Rattus norvegicus Gnaq (Guanine nucleotide-binding protein G(q) subunit alpha)

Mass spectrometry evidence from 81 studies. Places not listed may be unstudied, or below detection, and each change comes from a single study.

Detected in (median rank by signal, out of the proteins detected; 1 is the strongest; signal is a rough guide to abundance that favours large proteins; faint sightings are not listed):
- cerebellum molecular layer: rank 150 of 5100 (1 study)
- cerebellar white matter: rank 190 of 4900 (1 study)
- trigeminal ganglion: rank 220 of 4800 (1 study)
- cortical neurons: rank 260 of 3300 (2 studies, 250 to 270)
- medial prefrontal cortex: rank 380 of 4500 (1 study)
- hippocampus: rank 360 of 4000 (11 studies, middle half 340 to 450)
- neocortex: rank 340 of 3300 (1 study)
- lung: rank 450 of 5100 (3 studies, 300 to 630)
- spinal cord: rank 530 of 5500 (4 studies, 260 to 1800)
- medial amygdala: rank 510 of 4500 (1 study)
- spinal dorsal horn: rank 330 of 1700 (1 study)
- brain: rank 450 of 3000 (8 studies, middle half 380 to 570)
- nucleus accumbens: rank 820 of 5900 (2 studies, 490 to 1200)
- cochlea: rank 480 of 2000 (1 study)
- INS-1E cells: rank 910 of 6300 (2 studies, 870 to 950)
- INS-1 832/13 cells: rank 680 of 3200 (1 study)
- cerebral cortex: rank 780 of 3900 (1 study)
- cultured neuronal cells: rank 1100 of 6300 (1 study)
- glomerulus: rank 1200 of 6200 (1 study)
- frontal cortex: rank 1100 of 5800 (2 studies, 800 to 1500)
- kidney tubules: rank 1400 of 5900 (1 study)
- INS-1 cells: rank 1300 of 5000 (1 study)
- urine: rank 800 of 1900 (1 study)
- C6 cells: rank 620 of 1100 (2 studies, 510 to 730)
- bone marrow mesenchymal stromal cells: rank 1600 of 7300 (1 study)
- blood: rank 740 of 1400 (1 study)
- cardiac fibroblasts: rank 1100 of 2800 (1 study)
- kidney: rank 1400 of 4000 (6 studies, 1100 to 3000)
- astrocytes: rank 1300 of 3700 (1 study)
- neurointermediate lobe of pituitary: rank 1900 of 7400 (2 studies, 950 to 2900)
- left atrium: rank 1800 of 5600 (1 study)
- NR8383 cells: rank 1900 of 6000 (1 study)
- PC12 cells: rank 1300 of 2700 (2 studies, 980 to 1600)
- lateral septum: rank 1500 of 3800 (1 study)
- spleen: rank 1300 of 2600 (1 study)
- right atrium: rank 2000 of 5700 (1 study)
- colon: rank 1100 of 1800 (1 study)
- prostate: rank 1700 of 3900 (1 study)
- heart ventricle: rank 1300 of 2100 (1 study)
- skeletal muscle: rank 1700 of 3400 (1 study)
- right ventricle: rank 2100 of 5300 (1 study)
- cardiomyocytes: rank 2000 of 4200 (2 studies, 1800 to 2200)
- left ventricle: rank 2400 of 5400 (1 study)
- heart: rank 2300 of 4400 (6 studies, 1300 to 3000)
- atrial cardiomyocytes: rank 2300 of 4400 (1 study)
- testis: rank 2000 of 3000 (4 studies, 1400 to 3100)
- heart left ventricle: rank 2300 of 3900 (1 study)
- thymus: rank 2300 of 3800 (1 study)
- liver: rank 2400 of 3600 (4 studies, 1500 to 3500)
- oligodendrocyte precursor cells: rank 2300 of 3400 (1 study)
- R28 cells: rank 2700 of 4200 (1 study)
- Sertoli cells: rank 2700 of 4400 (1 study)
- submandibular gland: rank 2800 of 4700 (1 study)
- primitive heart tube: rank 4400 of 7100 (1 study)
- heart primordium: rank 4900 of 7200 (1 study)

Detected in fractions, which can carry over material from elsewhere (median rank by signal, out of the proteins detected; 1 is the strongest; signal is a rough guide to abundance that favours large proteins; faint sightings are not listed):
- hippocampus, synaptosomes: rank 200 of 2100 (1 study)
- INS-1E cells, membranes: rank 440 of 9300 (1 study)
- prefrontal cortex, synaptosomes: rank 240 of 1800 (1 study)
- PC12 cells, culture medium: rank 290 of 1600 (2 studies, 260 to 320)
- cultured neuronal cells, culture medium: rank 520 of 2900 (1 study)
- hippocampus, synaptoneurosomes: rank 610 of 3800 (1 study)
- striatum, membranes: rank 490 of 2400 (1 study)
- brain, synaptic vesicles: rank 570 of 3200 (1 study)
- L6 myoblasts, membranes: rank 840 of 6200 (1 study)
- INS-1E cells, nucleus: rank 1100 of 9300 (1 study)
- frontal cortex, synaptosomes: rank 1100 of 6700 (1 study)

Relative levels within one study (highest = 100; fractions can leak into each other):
- brain 100, lung 40, kidney 13, testis 7, down to skeletal muscle 5
- lung 100, kidney 49, skeletal muscle 28, testis 12
- fractions of INS-1E cells: membranes 100, nucleus 47, whole 46, cytoplasm 6

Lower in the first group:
- TNBS-induced ulcerative colitis vs untreated control, in colon tissue of rats: 1.5x (n=3)
- 3 days of differentiation vs undifferentiated myoblasts, in membrane-enriched fraction of rat L6 myoblast cell line differentiated into myotubes: 1.3x (n=3)
- 7-day myotubes vs undifferentiated myoblasts, in membrane-enriched fraction of rat L6 myoblast cell line differentiated into myotubes: 1.5x (n=3)

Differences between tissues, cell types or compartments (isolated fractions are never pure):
- synaptic vesicle fraction vs synaptosome fraction, in Rattus norvegicus brain: 3.1x lower (n=3)
- brain vs liver, in Rattus norvegicus: quantified only in brain (n=3)
- cardiac fibroblasts vs cardiomyocytes, in Rattus norvegicus: 2.2x higher (n=3)
- cytoplasm vs total lysate, in Rattus norvegicus INS-1E cells: 9.3x lower (n=3)
- membrane fraction vs total lysate, in Rattus norvegicus INS-1E cells: 1.7x higher (n=3)
- kidney vs lung, in Rattus norvegicus: 2.7x lower (n=8, technical repeats)
- kidney vs liver, in Rattus norvegicus: quantified only in kidney (n=3)
- liver vs brain, in Rattus norvegicus: 18x lower (n=8, technical repeats)
- lung vs kidney, in Rattus norvegicus: 1.9x higher (n=4)
- leg muscle vs kidney, in Rattus norvegicus: 1.6x lower (n=4)
- testis vs kidney, in Rattus norvegicus: 3.8x lower (n=4)